## CCDC93 – Coiled-coil domain containing 93, Chlorocebus sabaeus

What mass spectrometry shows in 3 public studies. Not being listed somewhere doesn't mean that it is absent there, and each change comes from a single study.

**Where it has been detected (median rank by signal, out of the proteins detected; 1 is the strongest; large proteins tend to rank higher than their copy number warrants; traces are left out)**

- Vero E6 cells (Chlorocebus sabaeus with Severe acute respiratory syndrome coronavirus 2)  rank 2000 of 5200 (2 studies, 1100 to 2900)
- Vero E6 cells  rank 2000 of 5100 (2 studies, 820 to 3200)
- COS-7 cells  rank 3600 of 7900 (1 study)